## Heterogeneous nuclear ribonucleoprotein L (HNRNPL) in Oryctolagus cuniculus

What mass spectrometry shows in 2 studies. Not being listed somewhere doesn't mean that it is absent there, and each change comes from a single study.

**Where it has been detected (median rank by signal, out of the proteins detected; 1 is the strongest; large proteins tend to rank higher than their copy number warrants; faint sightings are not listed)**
- heart left ventricle; no. 220 of 4300 (1 study)
- liver; no. 330 of 1100 (1 study)
- liver (Oryctolagus cuniculus with Rabbit haemorrhagic disease virus); no. 380 of 1200 (1 study)